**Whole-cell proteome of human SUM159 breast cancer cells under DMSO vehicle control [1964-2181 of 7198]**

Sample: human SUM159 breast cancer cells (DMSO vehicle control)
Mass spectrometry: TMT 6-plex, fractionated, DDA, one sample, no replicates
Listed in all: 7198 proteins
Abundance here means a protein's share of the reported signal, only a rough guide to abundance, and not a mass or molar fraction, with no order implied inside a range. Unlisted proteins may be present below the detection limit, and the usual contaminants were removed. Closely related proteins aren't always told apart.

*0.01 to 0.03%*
ABCC1
ABCD3
ACAT2
ACP1
AKAP8
AP3S1
ATP2B1
ATP6V1D
BPTF
BRD2
C3
CALCOCO2
CAMSAP1
CARM1
CCNA2
CDC42BPB
CDC42EP4
CDCP1
CDKN2AIP
CEBPB
CEP97
CHAF1B
CHEK2
CHLSN
CHMP2B
CLPB
CNBP
CNOT10
COX5A
CRTAP
CWC15
CWC27
CYP51A1
CYRIB
DAG1
DBT
DDI2
DGLUCY
DHODH
DIABLO
DNAJC11
DNMBP
ECE1
ECHDC1
EP400
ERMP1
ERO1A
ETHE1
EXOC7
EXOSC7
FAF2
FAHD2A
FAM111B
FAM98B
FAT1
FAU
FDPS
FKBP2
FOXK1
GAK
GALE
GALK2
GET3
GMFB
GNAQ
GOLM1
GPALPP1
GPATCH8
GPD1L
H2AZ1
HEATR3
HMBS
HNRNPLL
IKBKB
IMPDH1
INTS3
IST1
ITGA6
ITPA
KIAA1524
KIF2C
KLC2
KYNU
LARS2
LEO1
LRRC40
LSM7
LYN
MAGT1
MAP1S
MCCC1
MCM3AP
MED1
MLEC
MMUT
MON2
MPP1
MPST
MRPL15
MRPL50
MRPL9
MRPS10
MRPS15
MRPS18B
MRPS6
MTPAP
MTR
MYDGF
MYO18A
NADK2
NBN
NCDN
NCLN
NELFE
NHLRC2
NIPSNAP1
NOTCH2
NPLOC4
NUP210
NUP35
OS9
OXA1L
PANK4
PAXBP1
PDCD10
PEX14
PHAX
PHIP
PIK3C3
PINX1
PNO1
POFUT1
POLDIP2
POLR1C
POLR3B
PPAT
PPIL4
PPP1R9B
PPP2R5D
PPT1
PPWD1
PQBP1
PRKCD
PRMT3
PRRC2B
PSMA2
PSMB4
PTGES2
PVR
QSER1
RAB23
RAE1
RALGPS2
RASA3
RBM27
RCOR1
REPS1
RFC4
RMDN1
RNMT
RNPS1
RPRD1B
SAP30BP
SEH1L
SETD2
SGPL1
SH3BP4
SLC25A1
SLC25A11
SMAP2
SMARCA2
SMTN
SNRNP40
SNTB2
SPTLC1
SPTLC2
SPTY2D1
SREK1
STIM1
STK24
STX12
SUGP1
TACC2
TBCB
TBCD
TEX10
TFG
THOC5
THUMPD3
TMED9
TNRC6B
TRAPPC8
TRIM16
TRRAP
TTF2
TXNDC9
TXNL1
UACA
UBE2K
UBXN4
UBXN7
UCK2
UPF3B
UQCRQ
URB2
USP39
USP47
UTP11
VAC14
VCPIP1
VPS29
VPS33A
WDR46
WDR5
WDR74
WIZ
XPO4
ZNFX1